## I79_019623 GTP-binding protein era-like, Cricetulus griseus

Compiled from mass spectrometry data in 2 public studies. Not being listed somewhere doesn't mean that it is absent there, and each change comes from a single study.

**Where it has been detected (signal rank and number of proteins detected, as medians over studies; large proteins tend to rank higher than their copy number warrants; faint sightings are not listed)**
- CHO-K1GS cells | #2000 of 4700 (1 study)
- CHO-K1 cells | #3000 of 5000 (2 studies, 3000 to 3100)

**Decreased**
- non-antibody-producing CHO-K1GS cells grown in shake-flask culture; stationary phase (168 h) vs exponential growth phase (96 h): 2.2x (n=4)